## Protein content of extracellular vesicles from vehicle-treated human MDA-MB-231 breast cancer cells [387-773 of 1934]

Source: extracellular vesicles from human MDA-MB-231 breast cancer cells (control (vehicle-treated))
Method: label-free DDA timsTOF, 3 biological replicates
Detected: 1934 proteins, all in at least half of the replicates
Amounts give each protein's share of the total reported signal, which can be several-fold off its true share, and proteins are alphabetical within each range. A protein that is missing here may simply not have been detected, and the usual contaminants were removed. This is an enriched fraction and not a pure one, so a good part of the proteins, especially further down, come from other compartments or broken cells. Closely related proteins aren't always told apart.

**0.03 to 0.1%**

| Gene name | Name | Usual location |
| --- | --- | --- |
| ACAN | Aggrecan core protein | secreted and extracellular space |
| ACO2 | Aconitate hydratase, mitochondrial | mitochondrion |
| ACSL4 | Long-chain-fatty-acid--CoA ligase 4 | mitochondrion and peroxisome |
| ACTR2 | Actin-related protein 2 | cytoplasm and cytoskeleton |
| ADAM9 | Disintegrin and metalloproteinase domain-containing protein 9 | cell membrane and secreted |
| ALDH16A1 | Aldehyde dehydrogenase family 16 member A1 |  |
| ANXA11 | Annexin |  |
| ANXA3 | Annexin A3 |  |
| ANXA7 | Annexin A7 |  |
| AP2A1 | AP-2 complex subunit alpha-1 | cell membrane and membrane |
| ARF6 | ADP-ribosylation factor 6 | cytoplasm and cytosol |
| ARHGDIB | Rho GDP-dissociation inhibitor 2 | cytoplasm and cytosol |
| ATIC | Bifunctional purine biosynthesis protein ATIC | cytoplasm and cytosol |
| ATP2B1 | Plasma membrane calcium-transporting ATPase 1 | cell membrane and basolateral cell membrane |
| B7Z5V6 | cDNA FLJ57046, highly similar to Lysosomal alpha-glucosidase |  |
| CALU | Calumenin | endoplasmic reticulum and Golgi |
| CAPG | Macrophage-capping protein | nucleus and cytoplasm |
| CAPN2 | Calpain-2 catalytic subunit | cytoplasm and cell membrane |
| CAPZA1 | F-actin-capping protein subunit alpha-1 | cytoplasm and cytoskeleton |
| CBR1 | Carbonyl reductase [NADPH] 1 | cytoplasm |
| CD63 | CD63 antigen | cell membrane and lysosome |
| CDK1 | Cyclin-dependent kinase 1 | nucleus and cytoplasm |
| CHMP2A | Charged multivesicular body protein 2a | late endosome membrane and nucleus |
| CHMP4B | Charged multivesicular body protein 4b | cytoplasm and cytosol |
| CHST3 | Carbohydrate sulfotransferase 3 | Golgi |
| CLTB | Clathrin light chain B | cytoplasmic vesicle membrane and membrane |
| COL12A1 | Collagen alpha-1(XII) chain | secreted and extracellular space |
| COL6A1 | Collagen alpha-1(VI) chain | secreted and extracellular space |
| COPA | Coatomer subunit alpha | cytoplasm and Golgi |
| COPG1 | Coatomer subunit gamma-1 | cytoplasm and Golgi |
| CPNE1 | Copine-1 | nucleus and cytoplasm |
| DARS1 | Aspartate--tRNA ligase, cytoplasmic | cytoplasm and cytosol |
| DCTN4 | Dynactin subunit 4 | cytoplasm and cytoskeleton |
| DERA | Deoxyribose-phosphate aldolase | cytoplasm and cytoplasmic granule |
| DHX9 | ATP-dependent RNA helicase A | nucleus and nucleoplasm |
| DPYSL2 | Dihydropyrimidinase-related protein 2 | cytoplasm and cytosol |
| DSTN | Destrin |  |
| EHD4 | EH domain-containing protein 4 | early endosome membrane and recycling endosome membrane |
| EIF3A | Eukaryotic translation initiation factor 3 subunit A | cytoplasm |
| EIF5A/EIF5AL1 | Eukaryotic translation initiation factor 5A-1 | cytoplasm and nucleus |
| EPB41L2 | Band 4.1-like protein 2 | cytoplasm and cytoskeleton |
| EPRS1 | Bifunctional glutamate/proline--tRNA ligase | cytoplasm and cytosol |
| ESAM | Endothelial cell-selective adhesion molecule | cell junction and adherens junction |
| FAT1 | Protocadherin Fat 1 | cell membrane and nucleus |
| FKBP1A | Peptidyl-prolyl cis-trans isomerase FKBP1A | cytoplasm and cytosol |
| FUCA2 | Plasma alpha-L-fucosidase | secreted |
| G3BP1 | Ras GTPase-activating protein-binding protein 1 | cytoplasm and cytosol |
| GARS1 | Glycine--tRNA ligase | cytoplasm and cell projection |
| GNB4 | Guanine nucleotide-binding protein subunit beta-4 |  |
| GNS | N-acetylglucosamine-6-sulfatase | lysosome |
| H1-2/H1-3 | Histone H1.2 | nucleus and chromosome |
| HEXB | Beta-hexosaminidase subunit beta | lysosome and cytoplasmic vesicle |
| HNRNPH1/HNRNPH2 | Heterogeneous nuclear ribonucleoprotein H | nucleus and nucleoplasm |
| HNRNPK | Heterogeneous nuclear ribonucleoprotein K | cytoplasm and nucleus |
| HNRNPU | Heterogeneous nuclear ribonucleoprotein U | nucleus and chromosome |
| HSP90AB2P | Putative heat shock protein HSP 90-beta 2 | cytoplasm |
| HSPA4 | Heat shock 70 kDa protein 4 | cytoplasm |
| IMPDH2 | Inosine-5'-monophosphate dehydrogenase 2 | cytoplasm and nucleus |
| ITGA5 | Integrin alpha-5 | cell membrane and cell junction |
| KIF23 | Kinesin-like protein KIF23 | nucleus and cytoplasm |
| KPNA2 | Importin subunit alpha-1 | cytoplasm and nucleus |
| LMNA | Prelamin-A/C | nucleus and nucleoplasm |
| LSR | LSR protein |  |
| MAN2B1 | Lysosomal alpha-mannosidase | lysosome |
| MIF | Macrophage migration inhibitory factor | secreted and cytoplasm |
| MINK1 | Misshapen-like kinase 1 | cytoplasm and postsynaptic density |
| MT2A/MT1M/MT1X/… | Metallothionein-2 |  |
| MVB12A | Multivesicular body subunit 12A | cytoplasm and nucleus |
| MYH14 | Myosin-14 |  |
| NCSTN | Nicastrin | membrane and cytoplasmic vesicle membrane |
| NHERF2 | Na(+)/H(+) exchange regulatory cofactor NHE-RF2 | endomembrane system and nucleus |
| NOTCH2 | Neurogenic locus notch homolog protein 2 | cell membrane and nucleus |
| OLFML2B | Olfactomedin-like protein 2B | secreted |
| PABPC1 | Polyadenylate-binding protein 1 | cytoplasm and stress granule |
| PAICS | Bifunctional phosphoribosylaminoimidazole carboxylase/phosphoribosylaminoimidazole succinocarboxamide synthetase |  |
| PI4KA | Phosphatidylinositol 4-kinase alpha | cytoplasm and cell membrane |
| PLP2 | Proteolipid protein 2 | membrane |
| PLSCR3 | Phospholipid scramblase 3 | mitochondrion and nucleus |
| PPP2CA | Serine/threonine-protein phosphatase 2A catalytic subunit alpha isoform | cytoplasm and nucleus |
| PPT1 | Palmitoyl-protein thioesterase 1 | lysosome and secreted |
| PSMC1 | 26S proteasome regulatory subunit 4 | cytoplasm and nucleus |
| PSMC2 | 26S proteasome regulatory subunit 7 | cytoplasm |
| PSMD3 | 26S proteasome non-ATPase regulatory subunit 3 |  |
| PTBP1 | Polypyrimidine tract-binding protein 1 | nucleus |
| RACGAP1 | Rac GTPase-activating protein 1 | nucleus and cytoplasm |
| RAP2B | Ras-related protein Rap-2b | recycling endosome membrane |
| RPL10 | Large ribosomal subunit protein uL16 | cytoplasm |
| RPL24 | Large ribosomal subunit protein eL24 | cytoplasm |
| RPL32 | Large ribosomal subunit protein eL32 | cytoplasm |
| RPL35A | Large ribosomal subunit protein eL33 | cytoplasm |
| RPL36 | Large ribosomal subunit protein eL36 | cytoplasm and cytosol |
| RPL9 | Large ribosomal subunit protein uL6 | cytoplasm |
| RPN1 | Dolichyl-diphosphooligosaccharide--protein glycosyltransferase subunit 1 | endoplasmic reticulum and melanosome |
| RPS12 | Small ribosomal subunit protein eS12 | cytoplasm and nucleus |
| RPS15A | Small ribosomal subunit protein uS8 | cytoplasm and nucleus |
| RPS24 | Small ribosomal subunit protein eS24 | cytoplasm and nucleus |
| RPS25 | Small ribosomal subunit protein eS25 | cytoplasm |
| RPS28 | Small ribosomal subunit protein eS28 | cytoplasm and cytosol |
| RUVBL1 | RuvB-like 1 | nucleus and nucleoplasm |
| SARS1 | Serine--tRNA ligase, cytoplasmic | cytoplasm and nucleus |
| SEPTIN11 | Septin-11 | cytoplasm and cytoskeleton |
| SEPTIN7 | Septin-7 | cytoplasm and chromosome |
| SERPINH1 | Serpin H1 | endoplasmic reticulum |
| SFN | 14-3-3 protein sigma | cytoplasm and nucleus |
| SLC20A1 | Sodium-dependent phosphate transporter 1 | cell membrane |
| SLC44A1 | Choline transporter-like protein 1 | cell membrane and mitochondrion |
| SLC44A2 | Choline transporter-like protein 2 | cell membrane and mitochondrion |
| SNAP23 | Synaptosomal-associated protein 23 | cell membrane and synapse |
| SQSTM1 | Sequestosome-1 | cytoplasmic vesicle and autophagosome |
| SRSF2 | Serine/arginine-rich splicing factor 2 | nucleus and nucleoplasm |
| STMN1 | Stathmin | cytoplasm and cytoskeleton |
| TOP1 | DNA topoisomerase 1 | nucleus and nucleolus |
| TSPAN14 | Tetraspanin-14 | cell membrane |
| TSPAN9 | Tetraspanin-9 | membrane |
| TUBA4A | Tubulin alpha-4A chain | cytoplasm and cytoskeleton |
| UGP2 | UTP--glucose-1-phosphate uridylyltransferase | cytoplasm |
| VAT1 | Synaptic vesicle membrane protein VAT-1 homolog | cytoplasm and mitochondrion |
| XPO1 | Exportin-1 | cytoplasm and nucleus |
| YWHAH | 14-3-3 protein eta |  |

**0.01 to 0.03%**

| Gene name | Protein | Usual location |
| --- | --- | --- |
| A0A0Y0BS51 | CUB domain containing protein 1 |  |
| A0A7S5C1Q3 | IGH c2019_heavy_IGHV1-24_IGHD3-3_IGHJ3 |  |
| AARS1 | Alanine--tRNA ligase, cytoplasmic | cytoplasm and nucleus |
| ABCE1 | ATP-binding cassette sub-family E member 1 | cytoplasm and mitochondrion |
| ACAT2 | Acetyl-CoA acetyltransferase, cytosolic | cytoplasm and cytosol |
| ACOT7 | Cytosolic acyl coenzyme A thioester hydrolase | cytoplasm and cytosol |
| ADH5 | Alcohol dehydrogenase class-3 | cytoplasm |
| AGT | Angiotensinogen | secreted |
| ALDH9A1 | 4-trimethylaminobutyraldehyde dehydrogenase | cytoplasm and cytosol |
| ANO6 | Anoctamin-6 | cell membrane |
| ANP32A | Acidic leucine-rich nuclear phosphoprotein 32 family member A | nucleus and cytoplasm |
| ANXA4 | Annexin A4 | zymogen granule membrane |
| AP1S2 | AP-1 complex subunit sigma-2 | Golgi and cytoplasmic vesicle membrane |
| AP2B1 | AP-2 complex subunit beta | cell membrane and membrane |
| APEH | Acylamino-acid-releasing enzyme | cytoplasm |
| APLP1 | Amyloid beta precursor like protein 1 | cell membrane and cytoplasm |
| APOE | Apolipoprotein E | secreted and extracellular space |
| APRT | Adenine phosphoribosyltransferase | cytoplasm |
| ARPC1A | Uncharacterized protein |  |
| ARPC4 | Actin-related protein 2/3 complex subunit 4 | cytoplasm and cytoskeleton |
| ATP6V1A | V-type proton ATPase catalytic subunit A | cytoplasm and cytosol |
| ATRN | Attractin | cell membrane and secreted |
| BAG2 | BAG family molecular chaperone regulator 2 |  |
| BANF1 | Barrier-to-autointegration factor | nucleus and chromosome |
| BCAM | Basal cell adhesion molecule | cell membrane |
| BST2 | Bone marrow stromal antigen 2 | Golgi and cell membrane |
| C1QBP | Complement component 1 Q subcomponent-binding protein, mitochondrial | mitochondrion and nucleus |
| CACYBP | Calcyclin-binding protein | nucleus and cytoplasm |
| CALR | Calreticulin | endoplasmic reticulum and cytoplasm |
| CAMK2D | Calcium/calmodulin-dependent protein kinase type II subunit delta | cell membrane and sarcolemma |
| CAND1 | Cullin-associated NEDD8-dissociated protein 1 | cytoplasm and nucleus |
| CANX | Calnexin | endoplasmic reticulum and mitochondrion |
| CAPN1 | Calpain-1 catalytic subunit | cytoplasm and cell membrane |
| CAPZB | F-actin-capping protein subunit beta | cytoplasm and cytoskeleton |
| CARM1 | Histone-arginine methyltransferase CARM1 | nucleus and cytoplasm |
| CAV1 | Caveolin-1 | Golgi and cell membrane |
| CAVIN1 | Caveolae-associated protein 1 | membrane and caveola |
| CCBE1 | Collagen and calcium-binding EGF domain-containing protein 1 | secreted |
| CD276 | CD276 antigen | membrane |
| CD47 | Leukocyte surface antigen CD47 | cell membrane |
| CD55 | Complement decay-accelerating factor | cell membrane and secreted |
| CD58 | Lymphocyte function-associated antigen 3 | cell membrane |
| CDC37 | Hsp90 co-chaperone Cdc37 | cytoplasm |
| CEP55 | Centrosomal protein of 55 kDa | cytoplasm and cytoskeleton |
| CHMP1B | Charged multivesicular body protein 1b | cytoplasm and cytosol |
| CLIC4 | Chloride intracellular channel protein 4 | cytoplasm and cytoskeleton |
| CLTA | Clathrin light chain A | cytoplasmic vesicle membrane and membrane |
| CNN3 | Calponin-3 |  |
| COPB1 | Coatomer subunit beta | cytoplasm and Golgi |
| CORO1B | Coronin-1B | cytoplasm and cytoskeleton |
| CPNE3 | Copine-3 | nucleus and cytoplasm |
| CRTAP | Cartilage-associated protein | secreted and extracellular space |
| CSNK2A1/CSNK2A3 | Casein kinase II subunit alpha | nucleus |
| CSNK2B | Casein kinase II subunit beta | nucleus |
| CTNNA1 | Catenin alpha-1 | cytoplasm and cytoskeleton |
| CTSC | Dipeptidyl peptidase 1 | lysosome |
| CYFIP1 | Cytoplasmic FMR1-interacting protein 1 | cytoplasm and perinuclear region |
| DDX39B | Spliceosome RNA helicase DDX39B | nucleus and cytoplasm |
| DHX15 | ATP-dependent RNA helicase DHX15 | nucleus and nucleolus |
| DIAPH1 | Protein diaphanous homolog 1 | cell membrane and cell projection |
| DLG1 | Disks large homolog 1 |  |
| DNAH1 | Dynein axonemal heavy chain 1 | cytoplasm and cytoskeleton |
| DNAJA2 | DnaJ homolog subfamily A member 2 | membrane |
| DNAJC5 | DnaJ homolog subfamily C member 5 | cytoplasm and cytosol |
| DNM1L | Dynamin-1-like protein | cytoplasm and cytosol |
| DOCK7 | Dedicator of cytokinesis protein 7 | cell projection and axon |
| DSG2 | Desmoglein-2 | cell membrane and cell junction |
| DYSF | Dysferlin | cell membrane and sarcolemma |
| ECE1 | Endothelin-converting enzyme 1 | cell membrane |
| EEA1 | Early endosome antigen 1 | cytoplasm and early endosome membrane |
| EEF1B2 | Elongation factor 1-beta |  |
| EEF1D | Elongation factor 1-delta | nucleus |
| EFTUD2 | 116 kDa U5 small nuclear ribonucleoprotein component | nucleus |
| EGFL7 | Epidermal growth factor-like protein 7 | secreted and extracellular space |
| EHD2 | EH domain-containing protein 2 | cell membrane and membrane |
| EIF3C/EIF3CL | Eukaryotic translation initiation factor 3 subunit C | cytoplasm |
| EIF3F | Eukaryotic translation initiation factor 3 subunit F | cytoplasm |
| EIF3L | Eukaryotic translation initiation factor 3 subunit L | cytoplasm |
| EIF3M | Eukaryotic translation initiation factor 3 subunit M | cytoplasm |
| EIF6 | Eukaryotic translation initiation factor 6 | cytoplasm and nucleus |
| ELOC | Elongin-C | nucleus |
| ENO2 | Gamma-enolase | cytoplasm and cell membrane |
| ERBIN | Erbin | cell junction and hemidesmosome |
| ERLIN1 | Erlin-1 | endoplasmic reticulum |
| ESD | S-formylglutathione hydrolase | cytoplasm and cytoplasmic vesicle |
| EXT1 | Exostosin-1 | Golgi and endoplasmic reticulum |
| EXT2 | Exostosin-2 | Golgi and endoplasmic reticulum |
| F11R | Junctional adhesion molecule A | cell junction and tight junction |
| FARP1 | FERM, ARHGEF and pleckstrin domain-containing protein 1 | cell membrane and synapse |
| FERMT2 | Fermitin family homolog 2 | cytoplasm and cell cortex |
| FKBP4 | Peptidyl-prolyl cis-trans isomerase FKBP4 | cytoplasm and cytosol |
| FLII | Protein flightless-1 homolog | nucleus and cytoplasm |
| FMNL1 | Formin-like protein 1 | cytoplasm and cell membrane |
| FRAS1 | Extracellular matrix organizing protein FRAS1 | cell membrane |
| FREM2 | FRAS1-related extracellular matrix protein 2 | cell membrane |
| FXR1 | RNA-binding protein FXR1 | cytoplasm and cytoplasmic ribonucleoprotein granule |
| GAPVD1 | GTPase-activating protein and VPS9 domain-containing protein 1 | membrane and endosome |
| GART | Trifunctional purine biosynthetic protein adenosine-3 |  |
| GBA1 | Lysosomal acid glucosylceramidase | lysosome |
| GCLM | Glutamate--cysteine ligase regulatory subunit |  |
| GFPT1 | Glutamine--fructose-6-phosphate aminotransferase [isomerizing] 1 |  |
| GNG12 | Guanine nucleotide-binding protein G(I)/G(S)/G(O) subunit gamma-12 | cell membrane |
| GOT1 | Aspartate aminotransferase, cytoplasmic | cytoplasm |
| GSN | Gelsolin | cytoplasm and cytoskeleton |
| H1-4 | Histone H1.4 | nucleus and chromosome |
| HLA-B | HLA class I histocompatibility antigen, B alpha chain | cell membrane and endoplasmic reticulum |
| HNRNPA1/HNRNPA1L2 | Heterogeneous nuclear ribonucleoprotein A1 | nucleus and cytoplasm |
| HNRNPA2B1 | Heterogeneous nuclear ribonucleoproteins A2/B1 | nucleus and nucleoplasm |
| HNRNPD | Heterogeneous nuclear ribonucleoprotein D0 | nucleus and cytoplasm |
| HNRNPF | Heterogeneous nuclear ribonucleoprotein F | nucleus and nucleoplasm |
| HNRNPUL1 | Heterogeneous nuclear ribonucleoprotein U-like protein 1 | nucleus |
| HSPA9 | Stress-70 protein, mitochondrial | mitochondrion and nucleus |
| HSPD1 | 60 kDa heat shock protein, mitochondrial | mitochondrion |
| HTRA1 | Serine protease HTRA1 | cell membrane and secreted |
| IARS1 | Isoleucine--tRNA ligase, cytoplasmic | cytoplasm and cytosol |
| IGF1R/INSRR | Insulin-like growth factor 1 receptor | cell membrane |
| ILF2 | Interleukin enhancer-binding factor 2 | nucleus and nucleolus |
| ILF3 | Interleukin enhancer-binding factor 3 | nucleus and nucleolus |
| IPO7 | Importin-7 | cytoplasm and nucleus |
| IPO9 | Importin-9 | cytoplasm and nucleus |
| IQGAP3 | Ras GTPase-activating-like protein IQGAP3 |  |
| ITGB4 | Integrin beta-4 | cell membrane and cell junction |
| ITGB5 | Integrin beta-5 | cell membrane |
| JUP | Junction plakoglobin | cell junction and adherens junction |
| KIRREL1 | Kin of IRRE-like protein 1 | cell membrane |
| LAMA4 | Laminin subunit alpha-4 | secreted and extracellular space |
| LARS1 | Leucine--tRNA ligase, cytoplasmic | cytoplasm |
| LIPG | Endothelial lipase | secreted |
| LRRC59 | Leucine-rich repeat-containing protein 59 | microsome membrane and endoplasmic reticulum |
| LTBP4 | Latent-transforming growth factor beta-binding protein 4 | secreted and extracellular space |
| MAMDC2 | MAM domain-containing protein 2 | secreted and extracellular space |
| MET | Hepatocyte growth factor receptor | membrane and secreted |
| MITD1 | MIT domain-containing protein 1 | late endosome membrane and midbody |
| MMP14 | Matrix metalloproteinase-14 | cell membrane and melanosome |
| MPZL1 | Myelin protein zero-like protein 1 | membrane |
| MRTO4 | mRNA turnover protein 4 homolog | nucleus and nucleolus |
| MYH10 | Myosin-10 | cell projection and lamellipodium |
| NAA15 | N-alpha-acetyltransferase 15, NatA auxiliary subunit | cytoplasm and nucleus |
| NAMPT | Nicotinamide phosphoribosyltransferase | nucleus and cytoplasm |
| NCKAP1 | Nck-associated protein 1 | cell membrane and cell projection |
| NCL | Nucleolin | nucleus and nucleolus |
| NEDD4L | E3 ubiquitin-protein ligase NEDD4-like | cytoplasm and Golgi |
| NHERF1 | Na(+)/H(+) exchange regulatory cofactor NHE-RF1 | cytoplasm and apical cell membrane |
| NOG | Noggin | secreted |
| NPC1 | NPC intracellular cholesterol transporter 1 | late endosome membrane and lysosome |
| NRAS | GTPase NRas | cell membrane and Golgi |
| OLA1 | Obg-like ATPase 1 | cytoplasm and nucleus |
| ORM1 | Alpha-1-acid glycoprotein 1 | secreted |
| P3H1 | Prolyl 3-hydroxylase 1 | endoplasmic reticulum and secreted |
| P4HB | Protein disulfide-isomerase | endoplasmic reticulum and melanosome |
| PAFAH1B1 | Platelet-activating factor acetylhydrolase IB subunit beta | cytoplasm and cytoskeleton |
| PAFAH1B2 | Platelet-activating factor acetylhydrolase IB subunit alpha2 | cytoplasm |
| PARP1 | Poly [ADP-ribose] polymerase 1 | chromosome and nucleus |
| PCBP2 | Poly(rC)-binding protein 2 | nucleus and cytoplasm |
| PDCD6 | Programmed cell death protein 6 | endoplasmic reticulum and cytoplasmic vesicle |
| PDIA3 | Protein disulfide-isomerase A3 | endoplasmic reticulum and melanosome |
| PFAS | Phosphoribosylformylglycinamidine synthase | cytoplasm |
| PGD | 6-phosphogluconate dehydrogenase, decarboxylating | cytoplasm |
| PLEKHB2 | Pleckstrin homology domain-containing family B member 2 | recycling endosome membrane |
| PLOD2 | Procollagen-lysine,2-oxoglutarate 5-dioxygenase 2 | rough endoplasmic reticulum membrane |
| PLSCR1 | Phospholipid scramblase 1 | cell membrane and nucleus |
| PPP1CC | Serine/threonine-protein phosphatase PP1-gamma catalytic subunit | cytoplasm and nucleus |
| PPP2R1A | Serine/threonine-protein phosphatase 2A 65 kDa regulatory subunit A alpha isoform | cytoplasm and nucleus |
| PPP2R2A | Serine/threonine-protein phosphatase 2A 55 kDa regulatory subunit B alpha isoform |  |
| PRDX2 | Peroxiredoxin-2 | cytoplasm |
| PRKAR1A | cAMP-dependent protein kinase type I-alpha regulatory subunit | cell membrane |
| PRKCSH | Glucosidase 2 subunit beta | endoplasmic reticulum |
| PRKDC | DNA-dependent protein kinase catalytic subunit | nucleus and nucleolus |
| PRMT1 | Protein arginine N-methyltransferase 1 | nucleus and nucleoplasm |
| PRNP | Major prion protein | cell membrane and Golgi |
| PROCR | Endothelial protein C receptor | membrane |
| PROS1 | Vitamin K-dependent protein S | secreted |
| PRPF19 | Pre-mRNA-processing factor 19 | nucleus and nucleoplasm |
| PRPF8 | Pre-mRNA-processing-splicing factor 8 | nucleus |
| PSMB4 | Proteasome subunit beta type-4 | cytoplasm and nucleus |
| PSMB7 | Proteasome subunit beta type-7 | cytoplasm and nucleus |
| PSMC3 | 26S proteasome regulatory subunit 6A | cytoplasm and nucleus |
| PSMC4 | 26S proteasome regulatory subunit 6B | cytoplasm and nucleus |
| PSMC5 | 26S proteasome regulatory subunit 8 | cytoplasm and nucleus |
| PSMC6 | 26S proteasome regulatory subunit 10B | cytoplasm and nucleus |
| PSMD1 | 26S proteasome non-ATPase regulatory subunit 1 |  |
| PSMD11 | 26S proteasome non-ATPase regulatory subunit 11 | nucleus and cytoplasm |
| PSMD12 | 26S proteasome non-ATPase regulatory subunit 12 |  |
| PSMD13 | 26S proteasome non-ATPase regulatory subunit 13 |  |
| PSMD2 | 26S proteasome non-ATPase regulatory subunit 2 |  |
| PSMD5 | 26S proteasome non-ATPase regulatory subunit 5 |  |
| PSMD7 | 26S proteasome non-ATPase regulatory subunit 7 |  |
| PSME3 | Proteasome activator complex subunit 3 | nucleus and cytoplasm |
| PTGES3 | Prostaglandin E synthase 3 | cytoplasm |
| PTPRA | Receptor-type tyrosine-protein phosphatase alpha | cell membrane and cell junction |
| PURA | Transcriptional activator protein Pur-alpha | nucleus |
| PYGL | Glycogen phosphorylase, liver form | cytoplasm and cytosol |
| QSOX2 | Sulfhydryl oxidase 2 | membrane and secreted |
| RAB1B/RAB1C | Ras-related protein Rab-1B | cytoplasm and membrane |
| RAB21 | Ras-related protein Rab-21 | endoplasmic reticulum and Golgi |
| RAB22A | Ras-related protein Rab-22A | endosome membrane and cell membrane |
| RAB34 | Ras-related protein Rab-34 | cytoplasm and Golgi |
| RAB35 | Ras-related protein Rab-35 | cell membrane and membrane |
| RAB5A | Ras-related protein Rab-5A | cell membrane and early endosome membrane |
| RAB8A | Ras-related protein Rab-8A | cell membrane and Golgi |
| RALA | Ras-related protein Ral-A | cell membrane and cleavage furrow |
| RALB | Ras-related protein Ral-B | cell membrane and midbody |
| RARS1 | Arginine--tRNA ligase, cytoplasmic | cytoplasm and cytosol |
| RBM39 | RNA-binding protein 39 | nucleus |
| RDX | Radixin | cell membrane and cytoplasm |
| RHEB | GTP-binding protein Rheb | endomembrane system and lysosome |
| RNF149 | E3 ubiquitin-protein ligase RNF149 | membrane |
| RNH1 | Ribonuclease inhibitor | cytoplasm and nucleus |
| ROCK2 | Rho-associated protein kinase 2 | cytoplasm and cell membrane |
| RPL23A | Large ribosomal subunit protein uL23 | cytoplasm and nucleus |
| RPL34 | Large ribosomal subunit protein eL34 | cytoplasm and cytosol |
| RPL35 | Large ribosomal subunit protein uL29 | cytoplasm |
| RPS17 | Small ribosomal subunit protein eS17 | cytoplasm and nucleus |
| RPS19 | Small ribosomal subunit protein eS19 | cytoplasm and nucleus |
| RPS23 | Small ribosomal subunit protein uS12 | cytoplasm and cytosol |
| RRAS2 | Ras-related protein R-Ras2 | cell membrane and Golgi |
| RSL1D1 | Ribosomal L1 domain-containing protein 1 | nucleus and nucleolus |
| RTCB | RNA-splicing ligase RtcB homolog | nucleus and cytoplasm |
| RUVBL2 | RuvB-like 2 | nucleus and nucleoplasm |
| S100A16 | Protein S100-A16 | nucleus and nucleolus |
| SAR1A | Small COPII coat GTPase SAR1A | endoplasmic reticulum and Golgi |
| SCAMP3 | Secretory carrier-associated membrane protein 3 | membrane |
| SCPEP1 | Retinoid-inducible serine carboxypeptidase | secreted |
| SEPTIN9 | Septin-9 | cytoplasm and cytoskeleton |
| SF3B3 | Splicing factor 3B subunit 3 | nucleus |
| SLC29A1 | Equilibrative nucleoside transporter 1 | basolateral cell membrane and apical cell membrane |
| SLC38A2 | Sodium-coupled neutral amino acid symporter 2 | cell membrane |
| SND1 | Staphylococcal nuclease domain-containing protein 1 | cytoplasm and nucleus |
| SNRNP200 | U5 small nuclear ribonucleoprotein 200 kDa helicase | nucleus |
| SNRPB/SNRPN | Small nuclear ribonucleoprotein-associated proteins B and B' | cytoplasm and cytosol |
| SNTB2 | Beta-2-syntrophin | membrane and cytoplasmic vesicle |
| SORD | Sorbitol dehydrogenase | mitochondrion and cell projection |
| SORT1 | Sortilin | Golgi and endosome membrane |
| SPINT2 | Kunitz-type protease inhibitor 2 | cell membrane and cytoplasm |
| SPPL2A | Signal peptide peptidase-like 2A | late endosome membrane and lysosome |
| SRGAP2/SRGAP2B/SRGAP2C | SLIT-ROBO Rho GTPase-activating protein 2 | cell membrane and cell projection |
| SRPX | Sushi repeat-containing protein SRPX | cell surface |
| SRSF1 | Serine/arginine-rich splicing factor 1 | cytoplasm and nucleus |
| SRSF3 | Serine/arginine-rich splicing factor 3 | nucleus and cytoplasm |
| STIP1 | Stress-induced-phosphoprotein 1 | cytoplasm and nucleus |
| STRAP | Serine-threonine kinase receptor-associated protein | cytoplasm and nucleus |
| STXBP3 | Syntaxin-binding protein 3 | cytoplasm and cytosol |
| SYPL1 | Synaptophysin-like protein 1 | cytoplasmic vesicle membrane and melanosome |
| TAGLN2 | Transgelin-2 |  |
| TFPI | Tissue factor pathway inhibitor | secreted and microsome membrane |
| TGFBR3 | Transforming growth factor beta receptor type 3 | cell membrane and secreted |
| THBS4 | Thrombospondin-4 | endoplasmic reticulum and sarcoplasmic reticulum |
| TM9SF2 | Transmembrane 9 superfamily member 2 | endosome membrane and Golgi |
| TNFRSF10B | Tumor necrosis factor receptor superfamily member 10B | membrane |
| TNFRSF12A | Tumor necrosis factor receptor superfamily member 12A | membrane |
| TNPO1 | Transportin-1 | cytoplasm and nucleus |
| TPR | Nucleoprotein TPR | nucleus and nuclear pore complex |
| TRA2B | Transformer-2 protein homolog beta | nucleus |
| TRIM28 | Transcription intermediary factor 1-beta | nucleus |
| UBR4 | E3 ubiquitin-protein ligase UBR4 | cytoplasm and cytoskeleton |
| UBTD1 | Ubiquitin domain-containing protein 1 |  |
| UGCG | Ceramide glucosyltransferase | Golgi |
| UGGT1 | UDP-glucose:glycoprotein glucosyltransferase 1 | endoplasmic reticulum |
| VAMP8 | Vesicle-associated membrane protein 8 | lysosome and early endosome membrane |
| VARS1 | Valine--tRNA ligase |  |
| VCL | Vinculin | cell membrane and cell junction |
| VPS26A | Vacuolar protein sorting-associated protein 26A | cytoplasm and endosome membrane |
| VPS35 | Vacuolar protein sorting-associated protein 35 | cytoplasm and membrane |
| VPS37B | Vacuolar protein sorting-associated protein 37B | late endosome membrane |
| VPS4A | Vacuolar protein sorting-associated protein 4A | late endosome membrane and midbody |
| VPS4B | Vacuolar protein sorting-associated protein 4B | late endosome membrane |
| YES1 | Tyrosine-protein kinase Yes | cell membrane and cytoplasm |
| ZYX | Zyxin | cytoplasm and cytoskeleton |